== Arabidopsis thaliana At4g12390 (pectin methylesterase inhibitor 1) ==

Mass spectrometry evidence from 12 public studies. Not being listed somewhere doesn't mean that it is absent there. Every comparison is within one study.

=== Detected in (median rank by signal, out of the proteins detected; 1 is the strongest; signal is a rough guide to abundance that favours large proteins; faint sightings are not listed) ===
- cultured cells [rank 1200 of 5100 (2 studies, 580 to 1800)]
- root [rank 2100 of 7100 (4 studies, 1700 to 3700)]
- seedling [rank 2500 of 4500 (2 studies, 2300 to 2800)]

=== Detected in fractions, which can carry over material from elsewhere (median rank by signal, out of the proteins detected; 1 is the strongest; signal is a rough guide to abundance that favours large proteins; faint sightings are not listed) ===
- rosette, apoplast [rank 220 of 820 (1 study)]

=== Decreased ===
- Arabidopsis thaliana suspension cell cultures; phosphate vs phosphate-starved: 1.8× (n=4)
- rosettes of Arabidopsis thaliana Col-0 plants grown in 12 h light/12 h dark; 90 min twilight vs 0 min twilight in wild type: 2.1× (n=4)
- seedlings of Arabidopsis thaliana Col-0; 150 mM NaCl for 2 days vs untreated, in Col-0: quantified only in Col-0 control (n=3)
- Arabidopsis thaliana Col-0 plants; nitrogen starvation vs control with nitrogen: 4.2× (n=4)

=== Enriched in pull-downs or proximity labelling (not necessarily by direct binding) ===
- anti-GFP pull-downs from 5-day-old Arabidopsis thaliana seedlings; TML-GFP pull-down vs Col-0 control pull-down: 2.6× (n=3)